**Spr, Sepiapterin reductase in Rattus norvegicus [P18297]**

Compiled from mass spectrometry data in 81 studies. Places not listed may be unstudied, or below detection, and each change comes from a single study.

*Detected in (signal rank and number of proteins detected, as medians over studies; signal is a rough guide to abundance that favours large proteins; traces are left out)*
blood [rank 210 of 1400 (1 study)]
PC12 cells [rank 490 of 3600 (3 studies, 270 to 1000)]
INS-1 cells [rank 810 of 5000 (1 study)]
kidney tubules [rank 1000 of 5900 (1 study)]
liver [rank 750 of 3000 (14 studies, middle half 710 to 780)]
INS-1 832/13 cells [rank 780 of 3200 (1 study)]
Sertoli cells [rank 930 of 4400 (1 study)]
cerebellar white matter [rank 1000 of 4900 (1 study)]
cultured neuronal cells [rank 1200 of 6300 (1 study)]
heart [rank 1000 of 4300 (8 studies, middle half 890 to 1300)]
cochlea [rank 690 of 2000 (1 study)]
INS-1E cells [rank 1200 of 6300 (2 studies, 1100 to 1400)]
right atrium [rank 1200 of 5700 (1 study)]
glomerulus [rank 1300 of 6200 (1 study)]
NR8383 macrophages [rank 600 of 1300 (1 study)]
NR8383 cells [rank 1000 of 3700 (2 studies, 750 to 1300)]
cerebellum molecular layer [rank 1200 of 5100 (1 study)]
heart left ventricle [rank 1000 of 3300 (4 studies, 780 to 1200)]
left atrium [rank 1300 of 5600 (1 study)]
primary hepatocytes [rank 830 of 2200 (1 study)]
kidney [rank 1200 of 4000 (6 studies, 770 to 3900)]
spleen [rank 940 of 2600 (1 study)]
right ventricle [rank 1300 of 5300 (1 study)]
left ventricle [rank 1400 of 5400 (1 study)]
cerebral cortex [rank 1300 of 3900 (1 study)]
astrocytes [rank 1400 of 3700 (1 study)]
lung [rank 1600 of 5100 (3 studies, 1500 to 1800)]
testis [rank 1300 of 3000 (4 studies, 850 to 2200)]
heart ventricle [rank 1100 of 2100 (1 study)]
C6 cells [rank 880 of 1300 (1 study)]
colon [rank 1100 of 1800 (1 study)]
trigeminal ganglion [rank 1800 of 4800 (1 study)]
neurointermediate lobe of pituitary [rank 2200 of 7400 (2 studies, 1400 to 3000)]
thymus [rank 1600 of 3800 (1 study)]
spinal cord [rank 2000 of 5500 (4 studies, 1200 to 2400)]
brain [rank 1600 of 3400 (6 studies, 960 to 3500)]
hippocampus [rank 1900 of 4800 (7 studies, 1600 to 3500)]
medial amygdala [rank 1900 of 4500 (1 study)]
frontal cortex [rank 2200 of 5800 (2 studies, 1700 to 2700)]
ovary [rank 1500 of 2400 (1 study)]
primitive heart tube [rank 2600 of 7100 (1 study)]
RCS cells [rank 1900 of 3400 (1 study)]
spermatocytes [rank 2200 of 4300 (1 study)]
nucleus accumbens [rank 2700 of 5900 (2 studies, 2300 to 3100)]
prostate [rank 2200 of 3900 (1 study)]
skeletal muscle [rank 2100 of 3400 (1 study)]
neocortex [rank 2100 of 3300 (1 study)]
heart primordium [rank 3200 of 7200 (1 study)]
cardiomyocytes [rank 2600 of 4700 (2 studies, 2200 to 3100)]
medial prefrontal cortex [rank 3100 of 4500 (1 study)]
bone marrow mesenchymal stromal cells [rank 4800 of 7300 (1 study)]

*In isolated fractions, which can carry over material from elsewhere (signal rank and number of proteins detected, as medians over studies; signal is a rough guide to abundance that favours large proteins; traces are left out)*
INS-1E cells, cytoplasm [rank 450 of 6800 (1 study)]
juxtamedullary renal cortex, depleted of abundant proteins [rank 360 of 1500 (1 study)]
outer renal cortex, depleted of abundant proteins [rank 380 of 1500 (1 study)]
frontal cortex, synaptosomes [rank 2000 of 6700 (1 study)]

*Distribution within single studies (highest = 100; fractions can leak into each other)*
liver 100, kidney 61, spleen 43, heart 42, down to skeletal muscle 14
kidney 100, testis 56, lung 48, skeletal muscle 25
fractions of INS-1E cells: cytoplasm 100, whole 25, membranes 5, nucleus 1

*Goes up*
membrane-enriched fraction of rat L6 myoblast cell line differentiated into myotubes; 7-day myotubes vs undifferentiated myoblasts: 1.4x (n=3)

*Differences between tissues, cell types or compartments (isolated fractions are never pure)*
Rattus norvegicus; brain vs liver: 2.2x lower (n=3)
femoral bone tissue of rats; defect callus with scaffold vs contralateral bone, non-diabetic rats, 21 days: 1.5x lower (n=4)
femoral bone tissue of rats; defect callus with scaffold vs contralateral bone, diabetic rats, 21 days: 1.5x lower (n=4)
Rattus norvegicus INS-1E cells; cytoplasm vs total lysate: 2.8x higher (n=3)
Rattus norvegicus INS-1E cells; membrane fraction vs total lysate: 5.6x lower (n=3)
Rattus norvegicus INS-1E cells; nucleus vs total lysate: 28x lower (n=3)
Rattus norvegicus; kidney vs lung: 4.2x higher (n=8, technical repeats)
Rattus norvegicus; tubules vs glomeruli, after ex vivo perifusion: 1.8x higher (n=3)
Rattus norvegicus; liver vs brain: 6.2x higher (n=8, technical repeats)
Rattus norvegicus; lung vs kidney: 2.2x lower (n=4)
Rattus norvegicus; skeletal muscle vs liver, both fresh frozen: 2.3x lower (n=4)
Rattus norvegicus; skeletal muscle vs heart: 2.5x lower (n=8, technical repeats)
Rattus norvegicus; leg muscle vs kidney: 3.5x lower (n=4)
Rattus norvegicus; testis vs kidney: 1.7x lower (n=4)
Rattus norvegicus; testis vs liver: 1.7x lower (n=3)